## Chaetomium thermophilum CTHT_0052500 – inositol-3-phosphate synthase

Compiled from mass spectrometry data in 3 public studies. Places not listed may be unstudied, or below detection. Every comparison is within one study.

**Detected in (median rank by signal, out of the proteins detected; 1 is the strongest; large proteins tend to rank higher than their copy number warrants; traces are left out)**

cultured cells  rank 16 of 5000 (1 study)
mycelium  rank 140 of 3700 (1 study)

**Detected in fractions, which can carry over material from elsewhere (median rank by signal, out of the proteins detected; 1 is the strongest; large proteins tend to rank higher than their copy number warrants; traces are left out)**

cultured cells, high-molecular-weight SEC fractions  rank 730 of 3000 (1 study)